Xenopus laevis Serine/threonine-protein kinase atr (atr) [Q9DE14]

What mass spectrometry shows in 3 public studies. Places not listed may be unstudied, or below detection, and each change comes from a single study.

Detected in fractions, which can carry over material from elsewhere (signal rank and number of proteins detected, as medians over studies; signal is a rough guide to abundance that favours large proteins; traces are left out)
egg extract, chromatin	#92 of 1100 (2 studies, 82 to 100)

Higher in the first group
sperm chromatin re-isolated from Xenopus laevis egg extract; UV-C irradiated DNA vs untreated DNA: 3.3-fold (n=4)
chromatin-bound proteins from sperm chromatin incubated in Xenopus laevis egg extract; UV-C (2000 J/m2) treated vs untreated sperm chromatin, both in mock-depleted extract: 3.9-fold (n=4)

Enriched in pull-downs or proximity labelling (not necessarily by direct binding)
DNA-bead pull-downs from Xenopus laevis egg extract; DNA beads vs control: 9.3-fold (n=4)